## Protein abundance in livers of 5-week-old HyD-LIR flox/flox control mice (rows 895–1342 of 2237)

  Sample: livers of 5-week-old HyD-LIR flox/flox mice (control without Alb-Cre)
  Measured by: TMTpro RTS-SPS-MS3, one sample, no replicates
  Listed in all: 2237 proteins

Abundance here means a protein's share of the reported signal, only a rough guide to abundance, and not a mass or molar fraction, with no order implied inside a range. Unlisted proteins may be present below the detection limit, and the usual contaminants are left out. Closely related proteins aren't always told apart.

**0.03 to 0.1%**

| symbol | protein |
| --- | --- |
| Acadsb | Short/branched chain specific acyl-CoA dehydrogenase, mitochondrial |
| Acmsd | 2-amino-3-carboxymuconate-6-semialdehyde decarboxylase |
| Acot4 | Peroxisomal succinyl-coenzyme A thioesterase |
| Ado | 2-aminoethanethiol dioxygenase |
| Aldh1b1 | Aldehyde dehydrogenase X, mitochondrial |
| Ankrd17 | Ankyrin repeat domain-containing protein 17 |
| Ankrd28 | Serine/threonine-protein phosphatase 6 regulatory ankyrin repeat subunit A |
| Anp32a | Acidic leucine-rich nuclear phosphoprotein 32 family member A |
| Appl1 | DCC-interacting protein 13-alpha |
| Arf6 | ADP-ribosylation factor 6 |
| Bag5 | BAG family molecular chaperone regulator 5 |
| Baz1b | Tyrosine-protein kinase BAZ1B |
| Bche | Cholinesterase |
| Cast | Calpastatin |
| Cavin2 | Caveolae-associated protein 2 |
| Cct2 | T-complex protein 1 subunit beta |
| Cct7 | T-complex protein 1 subunit eta |
| Cfl1 | Cofilin-1 |
| Chdh | Choline dehydrogenase, mitochondrial |
| Cherp | Calcium homeostasis endoplasmic reticulum protein |
| Cmah | Cytidine monophosphate-N-acetylneuraminic acid hydroxylase |
| Cmas | N-acylneuraminate cytidylyltransferase |
| Cnp | 2',3'-cyclic-nucleotide 3'-phosphodiesterase |
| Csad | Cysteine sulfinic acid decarboxylase |
| Cyb5b | Cytochrome b5 type B |
| Cyc1 | Cytochrome c1, heme protein, mitochondrial |
| Ddc | Aromatic-L-amino-acid decarboxylase |
| Ddx50 | ATP-dependent RNA helicase DDX50 |
| Derl2 | Derlin-2 |
| Dnajb11 | DnaJ homolog subfamily B member 11 |
| Eef1d | Elongation factor 1-delta |
| Eif4g3 | Eukaryotic translation initiation factor 4 gamma 3 |
| Elmo2 | Engulfment and cell motility protein 2 |
| Epb41l5 | Band 4.1-like protein 5 |
| FAM120A | Constitutive coactivator of PPAR-gamma-like protein 1 |
| Gale | UDP-glucose 4-epimerase |
| Galm | Galactose mutarotase |
| Gars1 | Glycine--tRNA ligase |
| Gga1 | ADP-ribosylation factor-binding protein GGA1 |
| Glrx | Glutaredoxin-1 |
| Glul | Glutamine synthetase |
| Glyat | Glycine N-acyltransferase |
| Gnaq | Guanine nucleotide-binding protein G(q) subunit alpha |
| Grpel1 | GrpE protein homolog 1, mitochondrial |
| Gsta1 | Glutathione S-transferase A1 |
| Gstt1 | Glutathione S-transferase theta-1 |
| Gvin1 | Interferon-induced very large GTPase 1 |
| H2-Q10 | H-2 class I histocompatibility antigen, Q10 alpha chain |
| H3-3a | Histone H3.3 |
| Hmgcl | Hydroxymethylglutaryl-CoA lyase, mitochondrial |
| Hnrnpl | Heterogeneous nuclear ribonucleoprotein L |
| Hpgd | 15-hydroxyprostaglandin dehydrogenase [NAD(+)] |
| Hsd17b10 | 3-hydroxyacyl-CoA dehydrogenase type-2 |
| Hspa2 | Heat shock-related 70 kDa protein 2 |
| Iah1 | Isoamyl acetate-hydrolyzing esterase 1 homolog |
| Ints3 | Integrator complex subunit 3 |
| Isoc1 | Isochorismatase domain-containing protein 1 |
| Kif1b | Kinesin-like protein KIF1B |
| Lrrfip1 | Leucine-rich repeat flightless-interacting protein 1 |
| Lrrfip2 | Leucine-rich repeat flightless-interacting protein 2 |
| Luc7l | Putative RNA-binding protein Luc7-like 1 |
| Man2a1 | Alpha-mannosidase 2 |
| Mia2 | Melanoma inhibitory activity protein 2 |
| Miga2 | Mitoguardin 2 |
| Mpst | 3-mercaptopyruvate sulfurtransferase |
| Mrpl13 | Large ribosomal subunit protein uL13m |
| Mrpl17 | Large ribosomal subunit protein bL17m |
| Mtor | Serine/threonine-protein kinase mTOR |
| Mug2 | Murinoglobulin-2 |
| Mup2 | Major urinary protein 2 |
| Mvp | Major vault protein |
| Myo1c | Unconventional myosin-Ic |
| Naa35 | N-alpha-acetyltransferase 35, NatC auxiliary subunit |
| Nmt2 | Glycylpeptide N-tetradecanoyltransferase 2 |
| Nop56 | Nucleolar protein 56 |
| Nop58 | Nucleolar protein 58 |
| Nt5c3a | Cytosolic 5'-nucleotidase 3A |
| Nt5c3b | 7-methylguanosine phosphate-specific 5'-nucleotidase |
| Nudt12 | NAD-capped RNA hydrolase NUDT12 |
| Nup98 | Nuclear pore complex protein Nup98-Nup96 |
| Ogt | UDP-N-acetylglucosamine--peptide N-acetylglucosaminyltransferase 110 kDa subunit |
| Pah | Phenylalanine-4-hydroxylase |
| Pcm1 | Pericentriolar material 1 protein |
| Pde4dip | Myomegalin |
| Pebp1 | Phosphatidylethanolamine-binding protein 1 |
| Pfdn2 | Prefoldin subunit 2 |
| Phkg2 | Phosphorylase b kinase gamma catalytic chain, liver/testis isoform |
| Phldb2 | Pleckstrin homology-like domain family B member 2 |
| Plod1 | Procollagen-lysine,2-oxoglutarate 5-dioxygenase 1 |
| Pml | Protein PML |
| Pnkp | Bifunctional polynucleotide phosphatase/kinase |
| Pnp | Purine nucleoside phosphorylase |
| Ppp1r12a | Protein phosphatase 1 regulatory subunit 12A |
| Ppp1r21 | Protein phosphatase 1 regulatory subunit 21 |
| Ppp2r5c | Serine/threonine-protein phosphatase 2A 56 kDa regulatory subunit gamma isoform |
| Ppt1 | Palmitoyl-protein thioesterase 1 |
| Prelp | Prolargin |
| Prrc1 | Protein PRRC1 |
| Psmb6 | Proteasome subunit beta type-6 |
| Psmc5 | 26S proteasome regulatory subunit 8 |
| Psmd9 | 26S proteasome non-ATPase regulatory subunit 9 |
| Pusl1 | tRNA pseudouridine synthase-like 1 |
| Qrich1 | Transcriptional regulator QRICH1 |
| Rbm12b1 | RNA-binding protein 12B-A |
| Rcc2 | Protein RCC2 |
| Rfc4 | Replication factor C subunit 4 |
| Rhoa | Transforming protein RhoA |
| Rpl12 | Large ribosomal subunit protein uL11 |
| Rps11 | Small ribosomal subunit protein uS17 |
| Rps18 | Small ribosomal subunit protein uS13 |
| Rps5 | Small ribosomal subunit protein uS7 |
| Rps6ka3 | Ribosomal protein S6 kinase alpha-3 |
| Rtf1 | RNA polymerase-associated protein RTF1 homolog |
| S100a9 | Protein S100-A9 |
| Sec23b | Protein transport protein Sec23B |
| Serpinf2 | Alpha-2-antiplasmin |
| Setd3 | Actin-histidine N-methyltransferase |
| Slco2b1 | Solute carrier organic anion transporter family member 2B1 |
| Sltm | SAFB-like transcription modulator |
| Snx18 | Sorting nexin-18 |
| Spr | Sepiapterin reductase |
| Srp54 | Signal recognition particle subunit SRP54 |
| Stat3 | Signal transducer and activator of transcription 3 |
| Supt5h | Transcription elongation factor SPT5 |
| Synrg | Synergin gamma |
| Tfrc | Transferrin receptor protein 1 |
| Thrap3 | Thyroid hormone receptor-associated protein 3 |
| Tmem109 | Voltage-gated monoatomic cation channel TMEM109 |
| Top1 | DNA topoisomerase 1 |
| Txndc5 | Thioredoxin domain-containing protein 5 |
| Txnrd2 | Thioredoxin reductase 2, mitochondrial |
| Uap1 | UDP-N-acetylhexosamine pyrophosphorylase |
| Ubap2l | Ubiquitin-associated protein 2-like |
| Usp25 | Ubiquitin carboxyl-terminal hydrolase 25 |
| Vcpip1 | Deubiquitinating protein VCPIP1 |
| Washc2 | WASH complex subunit 2 |
| Wdtc1 | WD and tetratricopeptide repeats protein 1 |
| Xpnpep1 | Xaa-Pro aminopeptidase 1 |
| Xpo7 | Exportin-7 |
| Zfr | Zinc finger RNA-binding protein |
| Znfx1 | NFX1-type zinc finger-containing protein 1 |
| Zpr1 | Zinc finger protein ZPR1 |

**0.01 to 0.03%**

| symbol | description |
| --- | --- |
| Abat | 4-aminobutyrate aminotransferase, mitochondrial |
| Abcc6 | ATP-binding cassette sub-family C member 6 |
| Abhd14b | Putative protein-lysine deacylase ABHD14B |
| Acad10 | Acyl-CoA dehydrogenase family member 10 |
| Acads | Short-chain specific acyl-CoA dehydrogenase, mitochondrial |
| Acot11 | Acyl-coenzyme A thioesterase 11 |
| Actr1b | Beta-centractin |
| Adar | Double-stranded RNA-specific adenosine deaminase |
| Aftph | Aftiphilin |
| Agfg2 | Arf-GAP domain and FG repeat-containing protein 2 |
| Ahsg | Alpha-2-HS-glycoprotein |
| Aimp1 | Aminoacyl tRNA synthase complex-interacting multifunctional protein 1 |
| Akap12 | A-kinase anchor protein 12 |
| Akr1b1 | Aldo-keto reductase family 1 member B1 |
| Akt1 | RAC-alpha serine/threonine-protein kinase |
| Alad | Delta-aminolevulinic acid dehydratase |
| Ankfy1 | Rabankyrin-5 |
| Apmap | Adipocyte plasma membrane-associated protein |
| Araf | Serine/threonine-protein kinase A-Raf |
| Arcn1 | Coatomer subunit delta |
| Arhgap18 | Rho GTPase-activating protein 18 |
| Arhgdia | Rho GDP-dissociation inhibitor 1 |
| Arl1 | ADP-ribosylation factor-like protein 1 |
| Arpc2 | Actin-related protein 2/3 complex subunit 2 |
| Asph | Aspartyl/asparaginyl beta-hydroxylase |
| Atp2a2 | Sarcoplasmic/endoplasmic reticulum calcium ATPase 2 |
| Atp5po | ATP synthase peripheral stalk subunit OSCP, mitochondrial |
| Atpaf2 | ATP synthase mitochondrial F1 complex assembly factor 2 |
| Atxn10 | Ataxin-10 |
| Azgp1 | Zinc-alpha-2-glycoprotein |
| Bag6 | Large proline-rich protein BAG6 |
| Baiap2 | BAR/IMD domain-containing adapter protein 2 |
| Bcap31 | B-cell receptor-associated protein 31 |
| Bcar3 | Breast cancer anti-estrogen resistance protein 3 homolog |
| Bdh1 | D-beta-hydroxybutyrate dehydrogenase, mitochondrial |
| Blvra | Biliverdin reductase A |
| Bola1 | BolA-like protein 1 |
| Bola3 | BolA-like protein 3 |
| Bub3 | Mitotic checkpoint protein BUB3 |
| C8a | Complement component C8 alpha chain |
| C8g | Complement component C8 gamma chain |
| Ca1 | Carbonic anhydrase 1 |
| Capzb | F-actin-capping protein subunit beta |
| Cars1 | Cysteine--tRNA ligase, cytoplasmic |
| Casp7 | Caspase-7 |
| Ccdc93 | Coiled-coil domain-containing protein 93 |
| Ccpg1 | Cell cycle progression protein 1 |
| Cdc37 | Hsp90 co-chaperone Cdc37 |
| Cdk5rap3 | CDK5 regulatory subunit-associated protein 3 |
| Ces1f | Carboxylesterase 1F |
| Ces3a | Carboxylesterase 3A |
| Chmp1a | Charged multivesicular body protein 1a |
| Chn2 | Beta-chimaerin |
| Chordc1 | Cysteine and histidine-rich domain-containing protein 1 |
| Ciao1 | Probable cytosolic iron-sulfur protein assembly protein CIAO1 |
| Ckap4 | Cytoskeleton-associated protein 4 |
| Cmtr1 | Cap-specific mRNA (nucleoside-2'-O-)-methyltransferase 1 |
| Cobl | Protein cordon-bleu |
| Cog3 | Conserved oligomeric Golgi complex subunit 3 |
| Col1a2 | Collagen alpha-2(I) chain |
| Col6a5 | Collagen alpha-5(VI) chain |
| Commd2 | COMM domain-containing protein 2 |
| Coq8b | Atypical kinase COQ8B, mitochondrial |
| Cox6c | Cytochrome c oxidase subunit 6C |
| Cpne3 | Copine-3 |
| Crat | Carnitine O-acetyltransferase |
| Cs | Citrate synthase, mitochondrial |
| Csrp1 | Cysteine and glycine-rich protein 1 |
| Ctnnb1 | Catenin beta-1 |
| Ctps1 | CTP synthase 1 |
| Ctsf | Cathepsin F |
| Ctsh | Pro-cathepsin H |
| Cul1 | Cullin-1 |
| Cul3 | Cullin-3 |
| Cyp2a5 | Cytochrome P450 2A5 |
| Cyp2f2 | Cytochrome P450 2F2 |
| Cyp4b1 | Cytochrome P450 4B1 |
| Cyp51a1 | Lanosterol 14-alpha demethylase |
| Ddhd1 | Phospholipase DDHD1 |
| Ddx39a | ATP-dependent RNA helicase DDX39A |
| Ddx52 | Probable ATP-dependent RNA helicase DDX52 |
| Dennd4c | DENN domain-containing protein 4C |
| Dhtkd1 | 2-oxoadipate dehydrogenase complex component E1 |
| Dhx32 | Putative pre-mRNA-splicing factor ATP-dependent RNA helicase DHX32 |
| Dnaja2 | DnaJ homolog subfamily A member 2 |
| Dnajb9 | DnaJ homolog subfamily B member 9 |
| Dph1 | 2-(3-amino-3-carboxypropyl)histidine synthase subunit 1 |
| Dus3l | tRNA-dihydrouridine(47) synthase [NAD(P)(+)]-like |
| Dync1i2 | Cytoplasmic dynein 1 intermediate chain 2 |
| Echdc2 | Enoyl-CoA hydratase domain-containing protein 2, mitochondrial |
| Echs1 | Enoyl-CoA hydratase, mitochondrial |
| Eefsec | Selenocysteine-specific elongation factor |
| Eif2s1 | Eukaryotic translation initiation factor 2 subunit 1 |
| Eif3e | Eukaryotic translation initiation factor 3 subunit E |
| Eif3l | Eukaryotic translation initiation factor 3 subunit L |
| Eif4a3 | Eukaryotic initiation factor 4A-III |
| Eif4b | Eukaryotic translation initiation factor 4B |
| Eif6 | Eukaryotic translation initiation factor 6 |
| Enpp3 | Ectonucleotide pyrophosphatase/phosphodiesterase family member 3 |
| Epb41l1 | Band 4.1-like protein 1 |
| Esyt1 | Extended synaptotagmin-1 |
| Ethe1 | Persulfide dioxygenase ETHE1, mitochondrial |
| Exph5 | Exophilin-5 |
| Fahd1 | Oxaloacetate tautomerase FAHD1, mitochondrial |
| Farp2 | FERM, ARHGEF and pleckstrin domain-containing protein 2 |
| Fcho2 | F-BAR domain only protein 2 |
| Fdx1 | Adrenodoxin, mitochondrial |
| Fkbp8 | Peptidyl-prolyl cis-trans isomerase FKBP8 |
| Fmo1 | Flavin-containing monooxygenase 1 |
| Foxk1 | Forkhead box protein K1 |
| Frg1 | Protein FRG1 |
| Ftl1 | Ferritin light chain 1 |
| Ftsj3 | pre-rRNA 2'-O-ribose RNA methyltransferase FTSJ3 |
| Gcc2 | GRIP and coiled-coil domain-containing protein 2 |
| Gdi1 | Rab GDP dissociation inhibitor alpha |
| Gigyf2 | GRB10-interacting GYF protein 2 |
| Golga3 | Golgin subfamily A member 3 |
| Gosr1 | Golgi SNAP receptor complex member 1 |
| Gpam | Glycerol-3-phosphate acyltransferase 1, mitochondrial |
| Gphn | Gephyrin |
| Gpld1 | Phosphatidylinositol-glycan-specific phospholipase D |
| Grb14 | Growth factor receptor-bound protein 14 |
| Grhpr | Glyoxylate reductase/hydroxypyruvate reductase |
| Gsk3a | Glycogen synthase kinase-3 alpha |
| Gstk1 | Glutathione S-transferase kappa 1 |
| Gsto1 | Glutathione S-transferase omega-1 |
| H1-4 | Histone H1.4 |
| Hadh | Hydroxyacyl-coenzyme A dehydrogenase, mitochondrial |
| Hint2 | Adenosine 5'-monophosphoramidase HINT2 |
| Hnrnpa1 | Heterogeneous nuclear ribonucleoprotein A1 |
| Hook3 | Protein Hook homolog 3 |
| Iars1 | Isoleucine--tRNA ligase, cytoplasmic |
| Igbp1 | Immunoglobulin-binding protein 1 |
| Ik | Protein Red |
| Impdh2 | Inosine-5'-monophosphate dehydrogenase 2 |
| Irf3 | Interferon regulatory factor 3 |
| Iyd | Iodotyrosine deiodinase 1 |
| Kank2 | KN motif and ankyrin repeat domain-containing protein 2 |
| Khk | Ketohexokinase |
| Kiaa1671 | Uncharacterized protein KIAA1671 |
| Kif13a | Kinesin-like protein KIF13A |
| Kynu | Kynureninase |
| Lamc1 | Laminin subunit gamma-1 |
| Lcp1 | Plastin-2 |
| Ldhb | L-lactate dehydrogenase B chain |
| Ldlr | Low-density lipoprotein receptor |
| Lrrc47 | Leucine-rich repeat-containing protein 47 |
| Mat1a | S-adenosylmethionine synthase isoform type-1 |
| Mecp2 | Methyl-CpG-binding protein 2 |
| Mettl26 | Methyltransferase-like 26 |
| Mgat1 | Alpha-1,3-mannosyl-glycoprotein 2-beta-N-acetylglucosaminyltransferase |
| Mrpl40 | Large ribosomal subunit protein mL40 |
| Mrpl48 | Large ribosomal subunit protein mL48 |
| Msh2 | DNA mismatch repair protein Msh2 |
| Msr1 | Macrophage scavenger receptor types I and II |
| Mtmr1 | Phosphatidylinositol-3-phosphate phosphatase MTMR1 |
| Mtrex | Exosome RNA helicase MTR4 |
| Naa15 | N-alpha-acetyltransferase 15, NatA auxiliary subunit |
| Nadsyn1 | Glutamine-dependent NAD(+) synthetase |
| Nagk | N-acetyl-D-glucosamine kinase |
| Nanp | N-acylneuraminate-9-phosphatase |
| Naxd | ATP-dependent (S)-NAD(P)H-hydrate dehydratase |
| Nckap1 | Nck-associated protein 1 |
| Nit1 | Deaminated glutathione amidase |
| Nlrx1 | NLR family member X1 |
| Nme2 | Nucleoside diphosphate kinase B |
| Nmral1 | NmrA-like family domain-containing protein 1 |
| Nnt | NAD(P) transhydrogenase, mitochondrial |
| Noc2l | Nucleolar complex protein 2 homolog |
| Nop14 | Nucleolar protein 14 |
| Nop16 | Nucleolar protein 16 |
| Npepps | Puromycin-sensitive aminopeptidase |
| Nrbf2 | Nuclear receptor-binding factor 2 |
| Nsfl1c | NSFL1 cofactor p47 |
| Orm1 | Alpha-1-acid glycoprotein 1 |
| Osbpl9 | Oxysterol-binding protein-related protein 9 |
| Pabpn1 | Polyadenylate-binding protein 2 |
| Palld | Palladin |
| Papola | Poly(A) polymerase alpha |
| Parp10 | Protein mono-ADP-ribosyltransferase PARP10 |
| Pcmt1 | Protein-L-isoaspartate(D-aspartate) O-methyltransferase |
| Pcyt1a | Choline-phosphate cytidylyltransferase A |
| Pcyt2 | Ethanolamine-phosphate cytidylyltransferase |
| Pdcd11 | Protein RRP5 homolog |
| Pdzk1 | Na(+)/H(+) exchange regulatory cofactor NHE-RF3 |
| Pex16 | Peroxisomal membrane protein PEX16 |
| Pex6 | Peroxisomal ATPase PEX6 |
| Pgls | 6-phosphogluconolactonase |
| Pgm3 | Phosphoacetylglucosamine mutase |
| Pgrmc2 | Membrane-associated progesterone receptor component 2 |
| Phkb | Phosphorylase b kinase regulatory subunit beta |
| Phyh | Phytanoyl-CoA dioxygenase, peroxisomal |
| Pitrm1 | Presequence protease, mitochondrial |
| Plaa | Phospholipase A-2-activating protein |
| Pm20d1 | N-fatty-acyl-amino acid synthase/hydrolase PM20D1 |
| Pnpla6 | Patatin-like phospholipase domain-containing protein 6 |
| Pnpt1 | Polyribonucleotide nucleotidyltransferase 1, mitochondrial |
| Ppid | Peptidyl-prolyl cis-trans isomerase D |
| Ppih | Peptidyl-prolyl cis-trans isomerase H |
| Ppip5k2 | Inositol hexakisphosphate and diphosphoinositol-pentakisphosphate kinase 2 |
| Ppp2cb | Serine/threonine-protein phosphatase 2A catalytic subunit beta isoform |
| Prdx2 | Peroxiredoxin-2 |
| Prdx5 | Peroxiredoxin-5, mitochondrial |
| Prkcsh | Glucosidase 2 subunit beta |
| Proc | Vitamin K-dependent protein C |
| Prox1 | Prospero homeobox protein 1 |
| Prpsap1 | Phosphoribosyl pyrophosphate synthase-associated protein 1 |
| Psma4 | Proteasome subunit alpha type-4 |
| Psmc2 | 26S proteasome regulatory subunit 7 |
| Psmg1 | Proteasome assembly chaperone 1 |
| Ptma | Prothymosin alpha |
| Ptpn23 | Tyrosine-protein phosphatase non-receptor type 23 |
| Pura | Transcriptional activator protein Pur-alpha |
| Pwp2 | Periodic tryptophan protein 2 homolog |
| Pygb | Glycogen phosphorylase, brain form |
| Qprt | Nicotinate-nucleotide pyrophosphorylase [carboxylating] |
| Rab18 | Ras-related protein Rab-18 |
| Rab3gap1 | Rab3 GTPase-activating protein catalytic subunit |
| Rad21 | Double-strand-break repair protein rad21 homolog |
| Rad23a | UV excision repair protein RAD23 homolog A |
| Rad23b | UV excision repair protein RAD23 homolog B |
| Rasa3 | Ras GTPase-activating protein 3 |
| Rbm3 | RNA-binding protein 3 |
| Rbmxl1 | RNA binding motif protein, X-linked-like-1 |
| Rint1 | RAD50-interacting protein 1 |
| Riok1 | Serine/threonine-protein kinase RIO1 |
| Riok3 | Serine/threonine-protein kinase RIO3 |
| Rmdn3 | Regulator of microtubule dynamics protein 3 |
| Rnpep | Aminopeptidase B |
| Rpl9 | Large ribosomal subunit protein uL6 |
| Rps17 | Small ribosomal subunit protein eS17 |
| Rps3a | Small ribosomal subunit protein eS1 |
| Rtn4 | Reticulon-4 |
| Rufy1 | RUN and FYVE domain-containing protein 1 |
| Samhd1 | Deoxynucleoside triphosphate triphosphohydrolase SAMHD1 |
| Sash1 | SAM and SH3 domain-containing protein 1 |
| Sat2 | Thialysine N-epsilon-acetyltransferase |
| Sbf1 | Myotubularin-related protein 5 |
| Scaf8 | SR-related and CTD-associated factor 8 |
| Sec14l2 | SEC14-like protein 2 |
| Selenbp2 | Selenium-binding protein 2 |
| Sf3a1 | Splicing factor 3A subunit 1 |
| Sh3bgrl | Adapter Sh3bgrl |
| Shmt2 | Serine hydroxymethyltransferase, mitochondrial |
| Shroom2 | Protein Shroom2 |
| Sirt3 | NAD-dependent protein deacetylase sirtuin-3 |
| Skp1 | S-phase kinase-associated protein 1 |
| Slc25a1 | Tricarboxylate transport protein, mitochondrial |
| Slc25a11 | Mitochondrial 2-oxoglutarate/malate carrier protein |
| Slc25a15 | Mitochondrial ornithine transporter 1 |
| Slc25a5 | ADP/ATP translocase 2 |
| Slmap | Sarcolemmal membrane-associated protein |
| Snx1 | Sorting nexin-1 |
| Sorbs2 | Sorbin and SH3 domain-containing protein 2 |
| Sorbs3 | Vinexin |
| Spg7 | Mitochondrial inner membrane m-AAA protease component paraplegin |
| Srm | Spermidine synthase |
| Srrm2 | Serine/arginine repetitive matrix protein 2 |
| Stard10 | START domain-containing protein 10 |
| Strap | Serine-threonine kinase receptor-associated protein |
| Syap1 | Synapse-associated protein 1 |
| Synj2bp | Synaptojanin-2-binding protein |
| Tacc2 | Transforming acidic coiled-coil-containing protein 2 |
| Tbc1d9b | TBC1 domain family member 9B |
| Tbl3 | Transducin beta-like protein 3 |
| Tcf25 | Ribosome quality control complex subunit TCF25 |
| Tcof1 | Treacle protein |
| Tdrd7 | Tudor domain-containing protein 7 |
| Tex264 | Testis-expressed protein 264 homolog |
| Them4 | Acyl-coenzyme A thioesterase THEM4 |
| Timm44 | Mitochondrial import inner membrane translocase subunit TIM44 |
| Tkt | Transketolase |
| Tmx3 | Protein disulfide-isomerase TMX3 |
| Tnc | Tenascin |
| Tomm70 | Mitochondrial import receptor subunit TOM70 |
| Trim14 | Tripartite motif-containing protein 14 |
| Trit1 | tRNA dimethylallyltransferase |
| Twf1 | Twinfilin-1 |
| Txnl1 | Thioredoxin-like protein 1 |
| Uap1l1 | UDP-N-acetylhexosamine pyrophosphorylase-like protein 1 |
| Uba5 | Ubiquitin-like modifier-activating enzyme 5 |
| Ubqln2 | Ubiquilin-2 |
| Ubr4 | E3 ubiquitin-protein ligase UBR4 |
| Ugdh | UDP-glucose 6-dehydrogenase |
| Ugt2b17 | UDP-glucuronosyltransferase 2B17 |
| Upf2 | Regulator of nonsense transcripts 2 |
| Uqcrfs1 | Cytochrome b-c1 complex subunit Rieske, mitochondrial |
| Uros | Uroporphyrinogen-III synthase |
| Uso1 | General vesicular transport factor p115 |
| Usp24 | Ubiquitin carboxyl-terminal hydrolase 24 |
| Usp47 | Ubiquitin carboxyl-terminal hydrolase 47 |
| Usp8 | Ubiquitin carboxyl-terminal hydrolase 8 |
| Utp14a | U3 small nucleolar RNA-associated protein 14 homolog A |
| Vac14 | Protein VAC14 homolog |
| Vps35 | Vacuolar protein sorting-associated protein 35 |
| Vwa5a | von Willebrand factor A domain-containing protein 5A |
| Wdr33 | pre-mRNA 3' end processing protein WDR33 |
| Wdr82 | WD repeat-containing protein 82 |
| Xpnpep3 | Xaa-Pro aminopeptidase 3 |
| Xylb | Xylulose kinase |
| Ybx1 | Y-box-binding protein 1 |
| Ylpm1 | YLP motif-containing protein 1 |
| Ywhag | 14-3-3 protein gamma |
| Ywhaq | 14-3-3 protein theta |
| Ywhaz | 14-3-3 protein zeta/delta |
| Zc3h15 | Zinc finger CCCH domain-containing protein 15 |